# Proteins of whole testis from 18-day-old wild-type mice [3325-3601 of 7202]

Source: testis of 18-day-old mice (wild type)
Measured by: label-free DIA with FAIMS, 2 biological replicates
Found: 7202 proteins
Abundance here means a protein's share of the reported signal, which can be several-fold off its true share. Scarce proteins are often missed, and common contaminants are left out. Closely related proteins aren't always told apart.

{"Gene": "Taf5", "Amount (ppm)": 31, "Detected in": "2/2"}
{"Gene": "Ctnnal1", "Amount (ppm)": 31, "Detected in": "2/2"}
{"Gene": "Zftraf1", "Amount (ppm)": 31, "Detected in": "2/2"}
{"Gene": "Myof", "Amount (ppm)": 30, "Detected in": "2/2"}
{"Gene": "Tprg1l", "Amount (ppm)": 30, "Detected in": "2/2"}
{"Gene": "Nubpl", "Amount (ppm)": 30, "Detected in": "2/2"}
{"Gene": "Xpot", "Amount (ppm)": 30, "Detected in": "2/2"}
{"Gene": "Gpd2", "Amount (ppm)": 30, "Detected in": "2/2"}
{"Gene": "Polr2g", "Amount (ppm)": 30, "Detected in": "2/2"}
{"Gene": "Ddhd2", "Amount (ppm)": 30, "Detected in": "2/2"}
{"Gene": "Hspbap1", "Amount (ppm)": 30, "Detected in": "2/2"}
{"Gene": "Slc35b2", "Amount (ppm)": 30, "Detected in": "2/2"}
{"Gene": "Dpt", "Amount (ppm)": 30, "Detected in": "2/2"}
{"Gene": "Alg5", "Amount (ppm)": 30, "Detected in": "2/2"}
{"Gene": "Nek9", "Amount (ppm)": 30, "Detected in": "2/2"}
{"Gene": "Med19", "Amount (ppm)": 30, "Detected in": "2/2"}
{"Gene": "Taf6", "Amount (ppm)": 30, "Detected in": "2/2"}
{"Gene": "Pank4", "Amount (ppm)": 30, "Detected in": "2/2"}
{"Gene": "Pi4k2a", "Amount (ppm)": 30, "Detected in": "2/2"}
{"Gene": "Nfic", "Amount (ppm)": 30, "Detected in": "2/2"}
{"Gene": "Tln2", "Amount (ppm)": 30, "Detected in": "2/2"}
{"Gene": "Nxn", "Amount (ppm)": 30, "Detected in": "2/2"}
{"Gene": "Dock5", "Amount (ppm)": 30, "Detected in": "2/2"}
{"Gene": "Capn1", "Amount (ppm)": 30, "Detected in": "2/2"}
{"Gene": "Csnk1d", "Amount (ppm)": 30, "Detected in": "2/2"}
{"Gene": "Ppp1r14a", "Amount (ppm)": 30, "Detected in": "2/2"}
{"Gene": "Csnk1g3", "Amount (ppm)": 30, "Detected in": "2/2"}
{"Gene": "Gnl2", "Amount (ppm)": 30, "Detected in": "2/2"}
{"Gene": "Rars2", "Amount (ppm)": 30, "Detected in": "2/2"}
{"Gene": "Ncapg2", "Amount (ppm)": 30, "Detected in": "2/2"}
{"Gene": "Baz2a", "Amount (ppm)": 30, "Detected in": "2/2"}
{"Gene": "Lyar", "Amount (ppm)": 30, "Detected in": "2/2"}
{"Gene": "Plpp3", "Amount (ppm)": 30, "Detected in": "2/2"}
{"Gene": "Fto", "Amount (ppm)": 30, "Detected in": "2/2"}
{"Gene": "Noc3l", "Amount (ppm)": 30, "Detected in": "2/2"}
{"Gene": "Paat", "Amount (ppm)": 30, "Detected in": "2/2"}
{"Gene": "Camsap3", "Amount (ppm)": 30, "Detected in": "2/2"}
{"Gene": "Cryzl1", "Amount (ppm)": 30, "Detected in": "2/2"}
{"Gene": "Cog5", "Amount (ppm)": 30, "Detected in": "2/2"}
{"Gene": "Tppp3", "Amount (ppm)": 30, "Detected in": "2/2"}
{"Gene": "Slirp", "Amount (ppm)": 30, "Detected in": "2/2"}
{"Gene": "Arhgef1", "Amount (ppm)": 30, "Detected in": "2/2"}
{"Gene": "Mrpl47", "Amount (ppm)": 30, "Detected in": "2/2"}
{"Gene": "Smarce1", "Amount (ppm)": 30, "Detected in": "2/2"}
{"Gene": "Ufc1", "Amount (ppm)": 30, "Detected in": "2/2"}
{"Gene": "Brd2", "Amount (ppm)": 30, "Detected in": "2/2"}
{"Gene": "Vps13a", "Amount (ppm)": 30, "Detected in": "2/2"}
{"Gene": "Pfkm", "Amount (ppm)": 30, "Detected in": "2/2"}
{"Gene": "Ifi30", "Amount (ppm)": 30, "Detected in": "2/2"}
{"Gene": "Rabgef1", "Amount (ppm)": 30, "Detected in": "2/2"}
{"Gene": "Garnl3", "Amount (ppm)": 30, "Detected in": "2/2"}
{"Gene": "Exosc10", "Amount (ppm)": 30, "Detected in": "2/2"}
{"Gene": "Chchd4", "Amount (ppm)": 30, "Detected in": "2/2"}
{"Gene": "Myo5b", "Amount (ppm)": 30, "Detected in": "2/2"}
{"Gene": "Setd1a", "Amount (ppm)": 30, "Detected in": "2/2"}
{"Gene": "Cspg4", "Amount (ppm)": 30, "Detected in": "2/2"}
{"Gene": "Eif2b1", "Amount (ppm)": 30, "Detected in": "2/2"}
{"Gene": "Med17", "Amount (ppm)": 30, "Detected in": "2/2"}
{"Gene": "Fabp9", "Amount (ppm)": 30, "Detected in": "2/2"}
{"Gene": "Tsc22d4", "Amount (ppm)": 30, "Detected in": "2/2"}
{"Gene": "Clns1a", "Amount (ppm)": 30, "Detected in": "2/2"}
{"Gene": "Ddx54", "Amount (ppm)": 30, "Detected in": "2/2"}
{"Gene": "Rabep2", "Amount (ppm)": 30, "Detected in": "2/2"}
{"Gene": "Ccdc124", "Amount (ppm)": 30, "Detected in": "2/2"}
{"Gene": "Ddi2", "Amount (ppm)": 30, "Detected in": "2/2"}
{"Gene": "Ugt8", "Amount (ppm)": 30, "Detected in": "2/2"}
{"Gene": "Strn3", "Amount (ppm)": 30, "Detected in": "2/2"}
{"Gene": "Tom1l1", "Amount (ppm)": 30, "Detected in": "2/2"}
{"Gene": "Epcam", "Amount (ppm)": 30, "Detected in": "2/2"}
{"Gene": "Arhgap35", "Amount (ppm)": 30, "Detected in": "2/2"}
{"Gene": "Mrpl53", "Amount (ppm)": 30, "Detected in": "2/2"}
{"Gene": "Tmed3", "Amount (ppm)": 30, "Detected in": "2/2"}
{"Gene": "Vps36", "Amount (ppm)": 30, "Detected in": "2/2"}
{"Gene": "Scyl1", "Amount (ppm)": 30, "Detected in": "2/2"}
{"Gene": "Gemin4", "Amount (ppm)": 30, "Detected in": "2/2"}
{"Gene": "Ilvbl", "Amount (ppm)": 30, "Detected in": "2/2"}
{"Gene": "Timm8a1", "Amount (ppm)": 30, "Detected in": "2/2"}
{"Gene": "Ranbp9", "Amount (ppm)": 30, "Detected in": "2/2"}
{"Gene": "Naglu", "Amount (ppm)": 29, "Detected in": "2/2"}
{"Gene": "Exosc6", "Amount (ppm)": 29, "Detected in": "2/2"}
{"Gene": "Smarca4", "Amount (ppm)": 29, "Detected in": "2/2"}
{"Gene": "Fdps", "Amount (ppm)": 29, "Detected in": "2/2"}
{"Gene": "Mrpl43", "Amount (ppm)": 29, "Detected in": "2/2"}
{"Gene": "Rnaseh2c", "Amount (ppm)": 29, "Detected in": "2/2"}
{"Gene": "Slc4a1", "Amount (ppm)": 29, "Detected in": "2/2"}
{"Gene": "Dnajc17", "Amount (ppm)": 29, "Detected in": "2/2"}
{"Gene": "Smpdl3b", "Amount (ppm)": 29, "Detected in": "2/2"}
{"Gene": "Agfg1", "Amount (ppm)": 29, "Detected in": "2/2"}
{"Gene": "Ddx24", "Amount (ppm)": 29, "Detected in": "2/2"}
{"Gene": "Ift140", "Amount (ppm)": 29, "Detected in": "2/2"}
{"Gene": "Golph3", "Amount (ppm)": 29, "Detected in": "2/2"}
{"Gene": "Rnf214", "Amount (ppm)": 29, "Detected in": "2/2"}
{"Gene": "Snapin", "Amount (ppm)": 29, "Detected in": "2/2"}
{"Gene": "Epm2aip1", "Amount (ppm)": 29, "Detected in": "2/2"}
{"Gene": "Dera", "Amount (ppm)": 29, "Detected in": "2/2"}
{"Gene": "Cxxc1", "Amount (ppm)": 29, "Detected in": "2/2"}
{"Gene": "Ptpre", "Amount (ppm)": 29, "Detected in": "2/2"}
{"Gene": "Ncdn", "Amount (ppm)": 29, "Detected in": "2/2"}
{"Gene": "Nexn", "Amount (ppm)": 29, "Detected in": "2/2"}
{"Gene": "Chaf1a", "Amount (ppm)": 29, "Detected in": "2/2"}
{"Gene": "Msrb3", "Amount (ppm)": 29, "Detected in": "2/2"}
{"Gene": "Trmt6", "Amount (ppm)": 29, "Detected in": "2/2"}
{"Gene": "Ttc5", "Amount (ppm)": 29, "Detected in": "2/2"}
{"Gene": "Setx", "Amount (ppm)": 29, "Detected in": "2/2"}
{"Gene": "Son", "Amount (ppm)": 29, "Detected in": "2/2"}
{"Gene": "Rnf220", "Amount (ppm)": 29, "Detected in": "2/2"}
{"Gene": "Mau2", "Amount (ppm)": 29, "Detected in": "2/2"}
{"Gene": "Plod1", "Amount (ppm)": 29, "Detected in": "2/2"}
{"Gene": "Msra", "Amount (ppm)": 29, "Detected in": "2/2"}
{"Gene": "Acp2", "Amount (ppm)": 29, "Detected in": "2/2"}
{"Gene": "Kdsr", "Amount (ppm)": 29, "Detected in": "2/2"}
{"Gene": "Sbno2", "Amount (ppm)": 29, "Detected in": "2/2"}
{"Gene": "Atg12", "Amount (ppm)": 29, "Detected in": "2/2"}
{"Gene": "Ptpn12", "Amount (ppm)": 29, "Detected in": "2/2"}
{"Gene": "Mios", "Amount (ppm)": 29, "Detected in": "2/2"}
{"Gene": "Anapc4", "Amount (ppm)": 29, "Detected in": "2/2"}
{"Gene": "Znf219", "Amount (ppm)": 29, "Detected in": "2/2"}
{"Gene": "Utp18", "Amount (ppm)": 29, "Detected in": "2/2"}
{"Gene": "Sgsh", "Amount (ppm)": 29, "Detected in": "2/2"}
{"Gene": "Nceh1", "Amount (ppm)": 29, "Detected in": "2/2"}
{"Gene": "Wdr13", "Amount (ppm)": 29, "Detected in": "2/2"}
{"Gene": "Gyg1", "Amount (ppm)": 29, "Detected in": "2/2"}
{"Gene": "Tex16", "Amount (ppm)": 29, "Detected in": "2/2"}
{"Gene": "Stx17", "Amount (ppm)": 29, "Detected in": "2/2"}
{"Gene": "Cnrip1", "Amount (ppm)": 29, "Detected in": "2/2"}
{"Gene": "Arfgef1", "Amount (ppm)": 29, "Detected in": "2/2"}
{"Gene": "Psme3ip1", "Amount (ppm)": 29, "Detected in": "2/2"}
{"Gene": "Smarcb1", "Amount (ppm)": 29, "Detected in": "2/2"}
{"Gene": "Hip1", "Amount (ppm)": 29, "Detected in": "2/2"}
{"Gene": "Gtf3c4", "Amount (ppm)": 29, "Detected in": "2/2"}
{"Gene": "Calcoco1", "Amount (ppm)": 29, "Detected in": "2/2"}
{"Gene": "Slc35f2", "Amount (ppm)": 29, "Detected in": "2/2"}
{"Gene": "Senp3", "Amount (ppm)": 29, "Detected in": "2/2"}
{"Gene": "Gm14692", "Amount (ppm)": 29, "Detected in": "2/2"}
{"Gene": "Rnaseh2b", "Amount (ppm)": 29, "Detected in": "2/2"}
{"Gene": "Dhx57", "Amount (ppm)": 29, "Detected in": "2/2"}
{"Gene": "Tdrd9", "Amount (ppm)": 28, "Detected in": "2/2"}
{"Gene": "Itgb5", "Amount (ppm)": 28, "Detected in": "2/2"}
{"Gene": "Ptpmt1", "Amount (ppm)": 28, "Detected in": "2/2"}
{"Gene": "Mrpl39", "Amount (ppm)": 28, "Detected in": "2/2"}
{"Gene": "Cnot11", "Amount (ppm)": 28, "Detected in": "2/2"}
{"Gene": "Ldhal6b", "Amount (ppm)": 28, "Detected in": "1/2"}
{"Gene": "Cobll1", "Amount (ppm)": 28, "Detected in": "2/2"}
{"Gene": "Mrps9", "Amount (ppm)": 28, "Detected in": "2/2"}
{"Gene": "Grk2", "Amount (ppm)": 28, "Detected in": "2/2"}
{"Gene": "Rnf20", "Amount (ppm)": 28, "Detected in": "2/2"}
{"Gene": "Rpp25l", "Amount (ppm)": 28, "Detected in": "2/2"}
{"Gene": "Itsn1", "Amount (ppm)": 28, "Detected in": "2/2"}
{"Gene": "Cdc40", "Amount (ppm)": 28, "Detected in": "2/2"}
{"Gene": "Mix23", "Amount (ppm)": 28, "Detected in": "2/2"}
{"Gene": "Chmp3", "Amount (ppm)": 28, "Detected in": "2/2"}
{"Gene": "Pnpla6", "Amount (ppm)": 28, "Detected in": "2/2"}
{"Gene": "Snrnp27", "Amount (ppm)": 28, "Detected in": "2/2"}
{"Gene": "Nhlrc2", "Amount (ppm)": 28, "Detected in": "2/2"}
{"Gene": "Rdh11", "Amount (ppm)": 28, "Detected in": "2/2"}
{"Gene": "Yipf3", "Amount (ppm)": 28, "Detected in": "2/2"}
{"Gene": "Gbe1", "Amount (ppm)": 28, "Detected in": "2/2"}
{"Gene": "Epn1", "Amount (ppm)": 28, "Detected in": "2/2"}
{"Gene": "Trim33", "Amount (ppm)": 28, "Detected in": "2/2"}
{"Gene": "Atp6ap2", "Amount (ppm)": 28, "Detected in": "2/2"}
{"Gene": "Dock9", "Amount (ppm)": 28, "Detected in": "2/2"}
{"Gene": "Stam", "Amount (ppm)": 28, "Detected in": "2/2"}
{"Gene": "Pum1", "Amount (ppm)": 28, "Detected in": "2/2"}
{"Gene": "Derl3", "Amount (ppm)": 28, "Detected in": "2/2"}
{"Gene": "Slc30a2", "Amount (ppm)": 28, "Detected in": "2/2"}
{"Gene": "Commd2", "Amount (ppm)": 28, "Detected in": "2/2"}
{"Gene": "Polr2c", "Amount (ppm)": 28, "Detected in": "2/2"}
{"Gene": "Arvcf", "Amount (ppm)": 28, "Detected in": "2/2"}
{"Gene": "Nbn", "Amount (ppm)": 28, "Detected in": "2/2"}
{"Gene": "Cnot3", "Amount (ppm)": 28, "Detected in": "2/2"}
{"Gene": "Cep72", "Amount (ppm)": 28, "Detected in": "2/2"}
{"Gene": "Mboat7", "Amount (ppm)": 28, "Detected in": "2/2"}
{"Gene": "Coa3", "Amount (ppm)": 28, "Detected in": "2/2"}
{"Gene": "Utp15", "Amount (ppm)": 28, "Detected in": "2/2"}
{"Gene": "Utp14a", "Amount (ppm)": 28, "Detected in": "2/2"}
{"Gene": "Smarcd3", "Amount (ppm)": 28, "Detected in": "2/2"}
{"Gene": "Scpep1", "Amount (ppm)": 28, "Detected in": "2/2"}
{"Gene": "Mta3", "Amount (ppm)": 28, "Detected in": "2/2"}
{"Gene": "Rictor", "Amount (ppm)": 28, "Detected in": "2/2"}
{"Gene": "Nab2", "Amount (ppm)": 28, "Detected in": "2/2"}
{"Gene": "Mxra7", "Amount (ppm)": 28, "Detected in": "2/2"}
{"Gene": "Ube2s", "Amount (ppm)": 28, "Detected in": "2/2"}
{"Gene": "Stx4", "Amount (ppm)": 28, "Detected in": "2/2"}
{"Gene": "Daam2", "Amount (ppm)": 28, "Detected in": "2/2"}
{"Gene": "Fut8", "Amount (ppm)": 28, "Detected in": "2/2"}
{"Gene": "Arhgap20", "Amount (ppm)": 28, "Detected in": "2/2"}
{"Gene": "Mrps7", "Amount (ppm)": 28, "Detected in": "2/2"}
{"Gene": "Spock2", "Amount (ppm)": 28, "Detected in": "2/2"}
{"Gene": "Txndc9", "Amount (ppm)": 28, "Detected in": "2/2"}
{"Gene": "Pggt1b", "Amount (ppm)": 28, "Detected in": "2/2"}
{"Gene": "Rufy1", "Amount (ppm)": 28, "Detected in": "2/2"}
{"Gene": "Mcrs1", "Amount (ppm)": 28, "Detected in": "2/2"}
{"Gene": "Vps18", "Amount (ppm)": 28, "Detected in": "2/2"}
{"Gene": "Pex16", "Amount (ppm)": 28, "Detected in": "2/2"}
{"Gene": "Nlrp4c", "Amount (ppm)": 28, "Detected in": "2/2"}
{"Gene": "Mycbp2", "Amount (ppm)": 28, "Detected in": "2/2"}
{"Gene": "Ppp6r1", "Amount (ppm)": 28, "Detected in": "2/2"}
{"Gene": "Suds3", "Amount (ppm)": 28, "Detected in": "2/2"}
{"Gene": "Spryd7", "Amount (ppm)": 28, "Detected in": "2/2"}
{"Gene": "Clcc1", "Amount (ppm)": 28, "Detected in": "2/2"}
{"Gene": "Commd3", "Amount (ppm)": 28, "Detected in": "2/2"}
{"Gene": "Bcl2l1", "Amount (ppm)": 28, "Detected in": "2/2"}
{"Gene": "Cr1l", "Amount (ppm)": 28, "Detected in": "2/2"}
{"Gene": "Arl2bp", "Amount (ppm)": 28, "Detected in": "2/2"}
{"Gene": "Arhgap18", "Amount (ppm)": 28, "Detected in": "2/2"}
{"Gene": "Wdr82", "Amount (ppm)": 28, "Detected in": "2/2"}
{"Gene": "Gpat2", "Amount (ppm)": 27, "Detected in": "2/2"}
{"Gene": "Cks2", "Amount (ppm)": 27, "Detected in": "2/2"}
{"Gene": "Ppil2", "Amount (ppm)": 27, "Detected in": "2/2"}
{"Gene": "Smap1", "Amount (ppm)": 27, "Detected in": "2/2"}
{"Gene": "Itih3", "Amount (ppm)": 27, "Detected in": "2/2"}
{"Gene": "Arid1a", "Amount (ppm)": 27, "Detected in": "2/2"}
{"Gene": "Nqo2", "Amount (ppm)": 27, "Detected in": "2/2"}
{"Gene": "Mipep", "Amount (ppm)": 27, "Detected in": "2/2"}
{"Gene": "Galnt2", "Amount (ppm)": 27, "Detected in": "2/2"}
{"Gene": "Enpp4", "Amount (ppm)": 27, "Detected in": "2/2"}
{"Gene": "Lipa", "Amount (ppm)": 27, "Detected in": "2/2"}
{"Gene": "Arih2", "Amount (ppm)": 27, "Detected in": "2/2"}
{"Gene": "Otud4", "Amount (ppm)": 27, "Detected in": "2/2"}
{"Gene": "Polr3c", "Amount (ppm)": 27, "Detected in": "2/2"}
{"Gene": "Atxn2", "Amount (ppm)": 27, "Detected in": "2/2"}
{"Gene": "Scarb1", "Amount (ppm)": 27, "Detected in": "2/2"}
{"Gene": "Mrpl46", "Amount (ppm)": 27, "Detected in": "2/2"}
{"Gene": "Septin8", "Amount (ppm)": 27, "Detected in": "2/2"}
{"Gene": "Kalrn", "Amount (ppm)": 27, "Detected in": "2/2"}
{"Gene": "Coa7", "Amount (ppm)": 27, "Detected in": "2/2"}
{"Gene": "Noc2l", "Amount (ppm)": 27, "Detected in": "2/2"}
{"Gene": "Pdcl3", "Amount (ppm)": 27, "Detected in": "2/2"}
{"Gene": "Ltbp4", "Amount (ppm)": 27, "Detected in": "2/2"}
{"Gene": "Stx18", "Amount (ppm)": 27, "Detected in": "2/2"}
{"Gene": "Bbx", "Amount (ppm)": 27, "Detected in": "2/2"}
{"Gene": "Ttc4", "Amount (ppm)": 27, "Detected in": "2/2"}
{"Gene": "Prrc2a", "Amount (ppm)": 27, "Detected in": "2/2"}
{"Gene": "Ighv1-31", "Amount (ppm)": 27, "Detected in": "2/2"}
{"Gene": "Sik3", "Amount (ppm)": 27, "Detected in": "2/2"}
{"Gene": "Akap11", "Amount (ppm)": 27, "Detected in": "2/2"}
{"Gene": "S100b", "Amount (ppm)": 27, "Detected in": "2/2"}
{"Gene": "IntS13", "Amount (ppm)": 27, "Detected in": "2/2"}
{"Gene": "Polr3e", "Amount (ppm)": 27, "Detected in": "2/2"}
{"Gene": "Ccnh", "Amount (ppm)": 27, "Detected in": "2/2"}
{"Gene": "Anapc5", "Amount (ppm)": 27, "Detected in": "2/2"}
{"Gene": "Xxylt1", "Amount (ppm)": 27, "Detected in": "2/2"}
{"Gene": "Cbr3", "Amount (ppm)": 27, "Detected in": "2/2"}
{"Gene": "Mrps5", "Amount (ppm)": 27, "Detected in": "2/2"}
{"Gene": "Akt3", "Amount (ppm)": 27, "Detected in": "2/2"}
{"Gene": "Zc3hc1", "Amount (ppm)": 27, "Detected in": "2/2"}
{"Gene": "Zbtb7a", "Amount (ppm)": 27, "Detected in": "2/2"}
{"Gene": "Morc2a", "Amount (ppm)": 27, "Detected in": "2/2"}
{"Gene": "Phyhipl", "Amount (ppm)": 27, "Detected in": "2/2"}
{"Gene": "Cfh", "Amount (ppm)": 27, "Detected in": "2/2"}
{"Gene": "Rab4a", "Amount (ppm)": 27, "Detected in": "2/2"}
{"Gene": "Sat2", "Amount (ppm)": 27, "Detected in": "2/2"}
{"Gene": "Serhl", "Amount (ppm)": 27, "Detected in": "2/2"}
{"Gene": "Ltn1", "Amount (ppm)": 27, "Detected in": "2/2"}
{"Gene": "Noc4l", "Amount (ppm)": 27, "Detected in": "2/2"}
{"Gene": "Akap8l", "Amount (ppm)": 27, "Detected in": "2/2"}
{"Gene": "Synm", "Amount (ppm)": 27, "Detected in": "2/2"}
{"Gene": "Nubp2", "Amount (ppm)": 27, "Detected in": "2/2"}
{"Gene": "Alg8", "Amount (ppm)": 27, "Detected in": "2/2"}
{"Gene": "Cyp2s1", "Amount (ppm)": 27, "Detected in": "2/2"}
{"Gene": "Q8WUR0", "Amount (ppm)": 27, "Detected in": "2/2"}
{"Gene": "Tns3", "Amount (ppm)": 27, "Detected in": "2/2"}
{"Gene": "Dhrsx", "Amount (ppm)": 27, "Detected in": "2/2"}
{"Gene": "Ppfibp1", "Amount (ppm)": 27, "Detected in": "2/2"}
{"Gene": "Snx33", "Amount (ppm)": 27, "Detected in": "2/2"}
{"Gene": "Tubb2b", "Amount (ppm)": 27, "Detected in": "2/2"}
{"Gene": "Usp12", "Amount (ppm)": 27, "Detected in": "2/2"}
{"Gene": "Rai14", "Amount (ppm)": 27, "Detected in": "2/2"}
{"Gene": "Efr3a", "Amount (ppm)": 27, "Detected in": "2/2"}
{"Gene": "Sod3", "Amount (ppm)": 27, "Detected in": "2/2"}
{"Gene": "Mfap1a/Mfap1b", "Amount (ppm)": 26, "Detected in": "2/2"}
{"Gene": "Guf1", "Amount (ppm)": 26, "Detected in": "2/2"}
{"Gene": "Rprd2", "Amount (ppm)": 26, "Detected in": "2/2"}
{"Gene": "Fam210a", "Amount (ppm)": 26, "Detected in": "2/2"}
{"Gene": "Brd3", "Amount (ppm)": 26, "Detected in": "2/2"}
{"Gene": "Taf7", "Amount (ppm)": 26, "Detected in": "2/2"}
{"Gene": "Slc25a17", "Amount (ppm)": 26, "Detected in": "2/2"}